STRN3 (Striatin 3) in Macaca fascicularis

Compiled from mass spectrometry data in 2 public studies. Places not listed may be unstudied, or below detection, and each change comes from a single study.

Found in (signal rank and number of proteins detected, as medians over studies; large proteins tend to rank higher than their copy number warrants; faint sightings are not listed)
cerebral cortex | no. 2000 of 5300 (1 study)
spinal cord | no. 2600 of 5200 (1 study)

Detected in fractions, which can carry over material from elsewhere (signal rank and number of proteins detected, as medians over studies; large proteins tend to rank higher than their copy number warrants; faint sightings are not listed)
cerebral cortex, synaptosomes | no. 1700 of 7900 (1 study)